## cadA, Cadmium, zinc and cobalt-transporting ATPase in Bacillus subtilis [O32219]

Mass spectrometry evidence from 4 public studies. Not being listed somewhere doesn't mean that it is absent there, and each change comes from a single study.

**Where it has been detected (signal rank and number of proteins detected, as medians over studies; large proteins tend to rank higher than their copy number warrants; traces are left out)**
  pellicle biofilm; no. 1200 of 2500 (1 study)
  cultured cells; no. 1100 of 1800 (1 study)

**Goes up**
  3% ethanol (60 min) vs untreated — Bacillus subtilis PY79 wild-type cells — quantified only in WT ethanol (n=3)
  3% ethanol (60 min) vs untreated, in stressosome deletion strain — Bacillus subtilis PY79 cells with clean deletion of rsbRA-rsbS and all other stressosome components — quantified only in Deletion ethanol (n=3)
  3% ethanol (60 min) vs untreated, in rsbRA/rsbS stop-codon strain — Bacillus subtilis PY79 cells with stop codons in rsbRA and rsbS and deletion of other stressosome components — quantified only in Stop ethanol (n=3)
  15 min at 54 °C vs before heat shock, wild type — Bacillus subtilis cultures grown in LB medium at 37 °C — 10-fold (n=3)
  30 min at 54 °C vs before heat shock, wild type — Bacillus subtilis cultures grown in LB medium at 37 °C — 7.5-fold (n=3)
  60 min at 54 °C vs before heat shock, wild type — Bacillus subtilis cultures grown in LB medium at 37 °C — 6.6-fold (n=3)

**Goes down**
  20 h vs 8 h of biofilm growth — pellicle biofilm of Bacillus subtilis NCIB 3610 — 11-fold (n=3)
  32 h vs 8 h of biofilm growth — pellicle biofilm of Bacillus subtilis NCIB 3610 — 19-fold (n=3)